Sus scrofa 26S proteasome regulatory subunit 8 (PSMC5) [P62197]

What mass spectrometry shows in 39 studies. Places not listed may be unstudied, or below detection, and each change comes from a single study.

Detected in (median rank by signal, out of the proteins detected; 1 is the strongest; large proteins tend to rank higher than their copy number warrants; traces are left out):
- granulosa cells — no. 300 of 3700 (2 studies, 240 to 350)
- WSL cells — no. 370 of 3600 (1 study)
- monocyte-derived macrophages (Sus scrofa with Suid alphaherpesvirus 1) — no. 96 of 200 (1 study)
- endometrium — no. 490 of 5100 (1 study)
- monocyte-derived macrophages — no. 93 of 170 (1 study)
- pancreatic ductal organoids — no. 650 of 8300 (1 study)
- left ventricle — no. 530 of 5000 (1 study)
- right ventricle — no. 580 of 5000 (1 study)
- left atrium — no. 610 of 5200 (1 study)
- monocyte-derived macrophages (Sus scrofa with African swine fever virus) — no. 150 of 270 (1 study)
- muscle satellite cells — no. 460 of 2700 (1 study)
- right atrium — no. 660 of 5200 (1 study)
- anterior pituitary cells — no. 740 of 6400 (1 study)
- pancreas — no. 780 of 6500 (2 studies, 580 to 980)
- IPEC-J2 cells — no. 440 of 2000 (1 study)
- peripheral blood mononuclear cells — no. 530 of 2800 (1 study)
- adenohypophysis — no. 520 of 2600 (1 study)
- cerebral cortex — no. 730 of 4600 (1 study)
- airway leukocytes — no. 560 of 2400 (1 study)
- longissimus dorsi muscle — no. 830 of 5100 (1 study)
- proximal colon — no. 730 of 3500 (1 study)
- IPEC-J2 cells (Sus scrofa with Salmonella enterica) — no. 580 of 2100 (1 study)
- lung — no. 850 of 4200 (2 studies, 640 to 1100)
- jejunum (Sus scrofa domesticus with Porcine epidemic diarrhea virus) — no. 460 of 1300 (1 study)
- distal colon — no. 770 of 3200 (1 study)
- caudate nucleus — no. 1000 of 5100 (1 study)
- liver — no. 900 of 3700 (2 studies, 850 to 960)
- breast — no. 690 of 2200 (1 study)
- jejunum — no. 540 of 1300 (1 study)
- kidney — no. 880 of 3300 (1 study)
- vocal fold — no. 610 of 1600 (1 study)
- lung — no. 1100 of 4600 (1 study)
- artery — no. 750 of 2100 (1 study)
- lung upper lobe — no. 900 of 2900 (1 study)
- small intestine submucosa — no. 610 of 1300 (1 study)
- lung lower lobe — no. 960 of 3200 (1 study)
- duodenum — no. 1000 of 3500 (1 study)
- sperm — no. 700 of 1500 (2 studies, 560 to 830)
- skeletal muscle — no. 820 of 2100 (3 studies, 770 to 1100)
- heart — no. 670 of 1400 (1 study)
- sperm — no. 740 of 1700 (1 study)
- heart left ventricle — no. 940 of 2400 (2 studies, 800 to 1100)
- biceps femoris muscle — no. 580 of 910 (1 study)
- skeletal muscle (thigh) — no. 820 of 1700 (1 study)
- skeletal muscle (upper arm) — no. 790 of 1600 (1 study)
- cecum — no. 1200 of 3500 (1 study)
- heart — no. 980 of 2000 (2 studies, 850 to 1100)
- jejunum — no. 1300 of 3500 (1 study)
- stomach pylorus — no. 1400 of 3000 (1 study)

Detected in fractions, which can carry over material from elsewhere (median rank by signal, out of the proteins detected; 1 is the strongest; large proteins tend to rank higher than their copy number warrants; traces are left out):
- liver, microsomes — no. 310 of 1600 (1 study)

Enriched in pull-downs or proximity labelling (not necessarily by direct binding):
- GFP-trap pull-downs from wild boar lung WSL cells stably expressing GFP or CP204L-GFP | CP204L-GFP pull-down vs GFP alone, both infected with ASFV | 2.3× (n=4)
- anti-GFP pull-downs from porcine WSL lung-derived cells expressing VPS39-GFP vs anti-GFP pull-downs from porcine WSL lung-derived cells expressing GFP | VPS39-GFP pull-down vs GFP alone, uninfected | 3× (n=3)
- anti-GFP pull-downs from porcine WSL lung-derived cells expressing VPS39-GFP vs anti-GFP pull-downs from porcine WSL lung-derived cells expressing GFP | VPS39-GFP pull-down vs GFP alone, ASFV-infected | 4.1× (n=4)